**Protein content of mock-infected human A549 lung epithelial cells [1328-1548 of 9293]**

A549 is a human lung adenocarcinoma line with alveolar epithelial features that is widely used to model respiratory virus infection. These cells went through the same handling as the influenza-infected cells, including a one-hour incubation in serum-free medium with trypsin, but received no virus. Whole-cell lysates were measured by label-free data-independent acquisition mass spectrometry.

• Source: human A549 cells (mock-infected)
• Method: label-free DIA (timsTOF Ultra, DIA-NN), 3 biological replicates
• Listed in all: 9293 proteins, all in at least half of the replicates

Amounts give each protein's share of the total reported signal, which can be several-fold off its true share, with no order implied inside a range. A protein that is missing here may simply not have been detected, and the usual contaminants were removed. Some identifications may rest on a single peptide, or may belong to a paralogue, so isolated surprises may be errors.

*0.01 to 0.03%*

| Gene | Accession | Protein |
| --- | --- | --- |
| ABCC2 | Q92887 | ATP-binding cassette sub-family C member 2 |
| ABCD3 | P28288 | ATP-binding cassette sub-family D member 3 |
| ACADM | P11310 | Medium-chain specific acyl-CoA dehydrogenase, mitochondrial |
| ACBD5 | Q5T8D3 | Acyl-CoA-binding domain-containing protein 5 |
| ACIN1 | Q9UKV3 | Apoptotic chromatin condensation inducer in the nucleus |
| AGTRAP | Q6RW13 | Type-1 angiotensin II receptor-associated protein |
| AHCYL1 | O43865 | S-adenosylhomocysteine hydrolase-like protein 1 |
| AK6 | Q9Y3D8 | Adenylate kinase isoenzyme 6 |
| ALDH1B1 | P30837 | Aldehyde dehydrogenase X, mitochondrial |
| ALDOC | P09972 | Fructose-bisphosphate aldolase C |
| AP3M1 | Q9Y2T2 | AP-3 complex subunit mu-1 |
| APOO | Q9BUR5 | MICOS complex subunit MIC26 |
| ARGLU1 | Q9NWB6 | Arginine and glutamate-rich protein 1 |
| ARHGEF28 | Q8N1W1 | Rho guanine nucleotide exchange factor 28 |
| ARPC5 | O15511 | Actin-related protein 2/3 complex subunit 5 |
| ASNS | P08243 | Asparagine synthetase [glutamine-hydrolyzing] |
| ATL3 | Q6DD88 | Atlastin-3 |
| ATP6V1C1 | P21283 | V-type proton ATPase subunit C 1 |
| ATXN10 | Q9UBB4 | Ataxin-10 |
| BAG2 | O95816 | BAG family molecular chaperone regulator 2 |
| C12orf57 | Q99622 | Protein C10 |
| CAPZA2 | P47755 | F-actin-capping protein subunit alpha-2 |
| CARM1 | Q86X55 | Histone-arginine methyltransferase CARM1 |
| CD9 | P21926 | CD9 antigen |
| CDV3 | Q9UKY7 | Protein CDV3 homolog |
| CHMP1A | Q9HD42 | Charged multivesicular body protein 1a |
| CHMP5 | Q9NZZ3 | Charged multivesicular body protein 5 |
| CHMP6 | Q96FZ7 | Charged multivesicular body protein 6 |
| CHMP7 | Q8WUX9 | Charged multivesicular body protein 7 |
| CHP1 | Q99653 | Calcineurin B homologous protein 1 |
| CISD1 | Q9NZ45 | CDGSH iron-sulfur domain-containing protein 1 |
| CKAP5 | Q14008 | Cytoskeleton-associated protein 5 |
| CNN2 | Q99439 | Calponin-2 |
| CNTN1 | Q12860 | Contactin-1 |
| COPS4 | Q9BT78 | COP9 signalosome complex subunit 4 |
| CPOX | P36551 | Oxygen-dependent coproporphyrinogen-III oxidase, mitochondrial |
| CPS1 | P31327 | Carbamoyl-phosphate synthase [ammonia], mitochondrial |
| CPT1A | P50416 | Carnitine O-palmitoyltransferase 1, liver isoform |
| CSK | P41240 | Tyrosine-protein kinase CSK |
| CSNK2A1 | P68400 | Casein kinase II subunit alpha |
| CTSL | P07711 | Procathepsin L |
| CYSTM1 | Q9H1C7 | Cysteine-rich and transmembrane domain-containing protein 1 |
| DBNL | Q9UJU6 | Drebrin-like protein |
| DDX19A | Q9NUU7 | ATP-dependent RNA helicase DDX19A |
| DDX6 | P26196 | Probable ATP-dependent RNA helicase DDX6 |
| DHCR7 | Q9UBM7 | 7-dehydrocholesterol reductase |
| DHRS7 | Q9Y394 | Dehydrogenase/reductase SDR family member 7 |
| DKC1 | O60832 | H/ACA ribonucleoprotein complex subunit DKC1 |
| DLAT | P10515 | Dihydrolipoyllysine-residue acetyltransferase component of pyruvate dehydrogenase complex, mitochondrial |
| DNAJB11 | Q9UBS4 | DnaJ homolog subfamily B member 11 |
| DNM1L | O00429 | Dynamin-1-like protein |
| DNM2 | P50570 | Dynamin-2 |
| DRG1 | Q9Y295 | Developmentally-regulated GTP-binding protein 1 |
| DYNLL2 | Q96FJ2 | Dynein light chain 2, cytoplasmic |
| EBNA1BP2 | Q99848 | Probable rRNA-processing protein EBP2 |
| EGLN1 | Q9GZT9 | Egl nine homolog 1 |
| EIF2B1 | Q14232 | Translation initiation factor eIF2B subunit alpha |
| EIF4G3 | O43432 | Eukaryotic translation initiation factor 4 gamma 3 |
| EIF6 | P56537 | Eukaryotic translation initiation factor 6 |
| EMC3 | Q9P0I2 | ER membrane protein complex subunit 3 |
| FADS2 | O95864 | Acyl-CoA 6-desaturase |
| FAF2 | Q96CS3 | FAS-associated factor 2 |
| FAM120A | Q9NZB2 | Constitutive coactivator of PPAR-gamma-like protein 1 |
| FAM50A | Q14320 | Protein FAM50A |
| FAM98A | Q8NCA5 | Protein FAM98A |
| FLII | Q13045 | Protein flightless-1 homolog |
| FLOT2 | Q14254 | Flotillin-2 |
| FTH1 | P02794 | Ferritin heavy chain |
| FTSJ3 | Q8IY81 | pre-rRNA 2'-O-ribose RNA methyltransferase FTSJ3 |
| GAA | P10253 | Lysosomal alpha-glucosidase |
| GBE1 | Q04446 | 1,4-alpha-glucan-branching enzyme |
| GCSH | P23434 | Glycine cleavage system H protein, mitochondrial |
| GFM1 | Q96RP9 | Elongation factor G, mitochondrial |
| GGH | Q92820 | Gamma-glutamyl hydrolase |
| GNAI2 | P04899 | Guanine nucleotide-binding protein G(i) subunit alpha-2 |
| GNE | Q9Y223 | Bifunctional UDP-N-acetylglucosamine 2-epimerase/N-acetylmannosamine kinase |
| GPD2 | P43304 | Glycerol-3-phosphate dehydrogenase, mitochondrial |
| GPS1 | Q13098 | COP9 signalosome complex subunit 1 |
| GPX1 | P07203 | Glutathione peroxidase 1 |
| HEXA | P06865 | Beta-hexosaminidase subunit alpha |
| HIBCH | Q6NVY1 | 3-hydroxyisobutyryl-CoA hydrolase, mitochondrial |
| HK1 | P19367 | Hexokinase-1 |
| HMGCS1 | Q01581 | Hydroxymethylglutaryl-CoA synthase, cytoplasmic |
| HNRNPLL | Q8WVV9 | Heterogeneous nuclear ribonucleoprotein L-like |
| HPCAL1 | P37235 | Hippocalcin-like protein 1 |
| HSDL2 | Q6YN16 | Hydroxysteroid dehydrogenase-like protein 2 |
| HTATSF1 | O43719 | 17S U2 SnRNP complex component HTATSF1 |
| HUWE1 | Q7Z6Z7 | E3 ubiquitin-protein ligase HUWE1 |
| INF2 | Q27J81 | Inverted formin-2 |
| IPO4 | Q8TEX9 | Importin-4 |
| ITGAV | P06756 | Integrin alpha-V |
| ITGB5 | P18084 | Integrin beta-5 |
| KIF2C | Q99661 | Kinesin-like protein KIF2C |
| KLC4 | Q9NSK0 | Kinesin light chain 4 |
| KPNA4 | O00629 | Importin subunit alpha-3 |
| LAMC1 | P11047 | Laminin subunit gamma-1 |
| LAP3 | P28838 | Cytosol aminopeptidase |
| LONP1 | P36776 | Lon protease homolog, mitochondrial |
| LRRC47 | Q8N1G4 | Leucine-rich repeat-containing protein 47 |
| LSM2 | Q9Y333 | U6 snRNA-associated Sm-like protein LSm2 |
| LYN | P07948 | Tyrosine-protein kinase Lyn |
| MAGOHB | Q96A72 | Protein mago nashi homolog 2 |
| MANF | P55145 | Mesencephalic astrocyte-derived neurotrophic factor |
| MAP2K2 | P36507 | Dual specificity mitogen-activated protein kinase kinase 2 |
| MAP2K6 | P52564 | Dual specificity mitogen-activated protein kinase kinase 6 |
| MAVS | Q7Z434 | Mitochondrial antiviral-signaling protein |
| MCCC2 | Q9HCC0 | Methylcrotonoyl-CoA carboxylase beta chain, mitochondrial |
| MCM7 | P33993 | DNA replication licensing factor MCM7 |
| MCU | Q8NE86 | Calcium uniporter protein, mitochondrial |
| ME2 | P23368 | NAD-dependent malic enzyme, mitochondrial |
| MIOS | Q9NXC5 | GATOR2 complex protein MIOS |
| MOB4 | Q9Y3A3 | MOB-like protein phocein |
| MRPL15 | Q9P015 | Large ribosomal subunit protein uL15m |
| MRPS16 | Q9Y3D3 | Small ribosomal subunit protein bS16m |
| MRPS18B | Q9Y676 | Small ribosomal subunit protein mS40 |
| MYBBP1A | Q9BQG0 | Myb-binding protein 1A |
| NAT10 | Q9H0A0 | RNA cytidine acetyltransferase |
| NCBP2 | P52298 | Nuclear cap-binding protein subunit 2 |
| NDUFA5 | Q16718 | NADH dehydrogenase [ubiquinone] 1 alpha subcomplex subunit 5 |
| NDUFB7 | P17568 | NADH dehydrogenase [ubiquinone] 1 beta subcomplex subunit 7 |
| NDUFB8 | O95169 | NADH dehydrogenase [ubiquinone] 1 beta subcomplex subunit 8, mitochondrial |
| NDUFS5 | O43920 | NADH dehydrogenase [ubiquinone] iron-sulfur protein 5 |
| NFIC | P08651 | Nuclear factor 1 C-type |
| NOLC1 | Q14978 | Nucleolar and coiled-body phosphoprotein 1 |
| NPTN | Q9Y639 | Neuroplastin |
| NSA2 | O95478 | Ribosome biogenesis protein NSA2 homolog |
| NUBP1 | P53384 | Cytosolic Fe-S cluster assembly factor NUBP1 |
| NUDCD2 | Q8WVJ2 | NudC domain-containing protein 2 |
| NUDT1 | P36639 | Oxidized purine nucleoside triphosphate hydrolase |
| NUP37 | Q8NFH4 | Nucleoporin Nup37 |
| OXSR1 | O95747 | Serine/threonine-protein kinase OSR1 |
| PABPN1 | Q86U42 | Polyadenylate-binding protein 2 |
| PAK2 | Q13177 | Serine/threonine-protein kinase PAK 2 |
| PARN | O95453 | Poly(A)-specific ribonuclease PARN |
| PARP4 | Q9UKK3 | Protein mono-ADP-ribosyltransferase PARP4 |
| PBK | Q96KB5 | Lymphokine-activated killer T-cell-originated protein kinase |
| PCM1 | Q15154 | Pericentriolar material 1 protein |
| PES1 | O00541 | Pescadillo homolog |
| PFDN2 | Q9UHV9 | Prefoldin subunit 2 |
| PFDN4 | Q9NQP4 | Prefoldin subunit 4 |
| PHF5A | Q7RTV0 | PHD finger-like domain-containing protein 5A |
| PICALM | Q13492 | Phosphatidylinositol-binding clathrin assembly protein |
| PIP4K2C | Q8TBX8 | Phosphatidylinositol 5-phosphate 4-kinase type-2 gamma |
| PITRM1 | Q5JRX3 | Presequence protease, mitochondrial |
| PLAA | Q9Y263 | Phospholipase A-2-activating protein |
| PLIN2 | Q99541 | Perilipin-2 |
| PLPBP | O94903 | Pyridoxal phosphate homeostasis protein |
| PMPCA | Q10713 | Mitochondrial-processing peptidase subunit alpha |
| PMPCB | O75439 | Mitochondrial-processing peptidase subunit beta |
| PNMA2 | Q9UL42 | Paraneoplastic antigen Ma2 |
| POFUT1 | Q9H488 | GDP-fucose protein O-fucosyltransferase 1 |
| POLR2H | P52434 | DNA-directed RNA polymerases I, II, and III subunit RPABC3 |
| POLR3A | O14802 | DNA-directed RNA polymerase III subunit RPC1 |
| PPCS | Q9HAB8 | Phosphopantothenate--cysteine ligase |
| PPME1 | Q9Y570 | Protein phosphatase methylesterase 1 |
| PPP1R21 | Q6ZMI0 | Protein phosphatase 1 regulatory subunit 21 |
| PPP3CA | Q08209 | Protein phosphatase 3 catalytic subunit alpha |
| PRAF2 | O60831 | PRA1 family protein 2 |
| PRPF6 | O94906 | Pre-mRNA-processing factor 6 |
| PSMD10 | O75832 | 26S proteasome non-ATPase regulatory subunit 10 |
| PTRHD1 | Q6GMV3 | Putative peptidyl-tRNA hydrolase PTRHD1 |
| PXN | P49023 | Paxillin |
| PYGL | P06737 | Glycogen phosphorylase, liver form |
| QDPR | P09417 | Dihydropteridine reductase |
| QNG1 | Q5T6V5 | Queuosine 5'-phosphate N-glycosylase/hydrolase |
| RAB18 | Q9NP72 | Ras-related protein Rab-18 |
| RAB27B | O00194 | Ras-related protein Rab-27B |
| RAB5A | P20339 | Ras-related protein Rab-5A |
| RAD23A | P54725 | UV excision repair protein RAD23 homolog A |
| RALB | P11234 | Ras-related protein Ral-B |
| RANBP3 | Q9H6Z4 | Ran-binding protein 3 |
| RAPH1 | Q70E73 | Ras-associated and pleckstrin homology domains-containing protein 1 |
| RBM12 | Q9NTZ6 | RNA-binding protein 12 |
| RHEB | Q15382 | GTP-binding protein Rheb |
| RHOG | P84095 | Rho-related GTP-binding protein RhoG |
| RPA1 | P27694 | Replication protein A 70 kDa DNA-binding subunit |
| RPL9 | P32969 | Large ribosomal subunit protein uL6 |
| RPS6KA3 | P51812 | Ribosomal protein S6 kinase alpha-3 |
| SAMM50 | Q9Y512 | Sorting and assembly machinery component 50 homolog |
| SEC22B | O75396 | Vesicle-trafficking protein SEC22b |
| SEC31A | O94979 | Protein transport protein Sec31A |
| SEPTIN10 | Q9P0V9 | Septin-10 |
| SERF2 | P84101 | Small EDRK-rich factor 2 |
| SKIC8 | Q9GZS3 | Superkiller complex protein 8 |
| SLC25A24 | Q6NUK1 | Mitochondrial adenyl nucleotide antiporter SLC25A24 |
| SLC27A2 | O14975 | Long-chain fatty acid transport protein 2 |
| SMARCA1 | P28370 | SWI/SNF-related matrix-associated actin-dependent regulator of chromatin subfamily A member 1 |
| SMARCC2 | Q8TAQ2 | SWI/SNF complex subunit SMARCC2 |
| SMS | P52788 | Spermine synthase |
| SNRNP40 | Q96DI7 | U5 small nuclear ribonucleoprotein 40 kDa protein |
| SNU13 | P55769 | NHP2-like protein 1 |
| SNX1 | Q13596 | Sorting nexin-1 |
| SNX3 | O60493 | Sorting nexin-3 |
| SRPRB | Q9Y5M8 | Signal recognition particle receptor subunit beta |
| STAU1 | O95793 | Double-stranded RNA-binding protein Staufen homolog 1 |
| STIM1 | Q13586 | Stromal interaction molecule 1 |
| TES | Q9UGI8 | Testin |
| TEX10 | Q9NXF1 | Testis-expressed protein 10 |
| TGFB2 | P61812 | Transforming growth factor beta-2 proprotein |
| TMEM123 | Q8N131 | Porimin |
| TMEM43 | Q9BTV4 | Transmembrane protein 43 |
| TNPO3 | Q9Y5L0 | Transportin-3 |
| TNS3 | Q68CZ2 | Tensin-3 |
| TPP1 | O14773 | Tripeptidyl-peptidase 1 |
| TRA2A | Q13595 | Transformer-2 protein homolog alpha |
| TRAPPC3 | O43617 | Trafficking protein particle complex subunit 3 |
| TRIP12 | Q14669 | E3 ubiquitin-protein ligase TRIP12 |
| TSPAN6 | O43657 | Tetraspanin-6 |
| UBA3 | Q8TBC4 | NEDD8-activating enzyme E1 catalytic subunit |
| UBA5 | Q9GZZ9 | Ubiquitin-like modifier-activating enzyme 5 |
| UBA6 | A0AVT1 | Ubiquitin-like modifier-activating enzyme 6 |
| UBXN1 | Q04323 | UBX domain-containing protein 1 |
| UFM1 | P61960 | Ubiquitin-fold modifier 1 |
| UMPS | P11172 | Uridine 5'-monophosphate synthase |
| UPF1 | Q92900 | Regulator of nonsense transcripts 1 |
| UQCR10 | Q9UDW1 | Cytochrome b-c1 complex subunit 9 |
| USO1 | O60763 | General vesicular transport factor p115 |
| USP7 | Q93009 | Ubiquitin carboxyl-terminal hydrolase 7 |
| VAMP7 | P51809 | Vesicle-associated membrane protein 7 |
| VASP | P50552 | Vasodilator-stimulated phosphoprotein |
| WDR77 | Q9BQA1 | Methylosome protein WDR77 |